# Tspan3 – Tetraspanin, Rattus norvegicus [Q66H06]

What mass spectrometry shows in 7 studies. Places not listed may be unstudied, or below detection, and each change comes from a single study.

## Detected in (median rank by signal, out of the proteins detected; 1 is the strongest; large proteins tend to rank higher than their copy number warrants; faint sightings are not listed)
  oligodendrocyte precursor cells | no. 900 of 3400 (1 study)
  INS-1E cells | no. 3400 of 10000 (1 study)
  neurointermediate lobe of pituitary | no. 4100 of 7300 (2 studies, 3300 to 4900)
  hippocampus | no. 5600 of 8900 (2 studies, 5000 to 6200)

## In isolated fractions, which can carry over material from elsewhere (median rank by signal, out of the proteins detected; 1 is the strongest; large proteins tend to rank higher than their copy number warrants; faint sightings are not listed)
  cortical neurons, cell surface | no. 140 of 830 (1 study)
  INS-1E cells, membranes | no. 2300 of 9300 (1 study)

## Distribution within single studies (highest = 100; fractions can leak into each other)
  fractions of INS-1E cells: membranes 100, whole 70, nucleus 53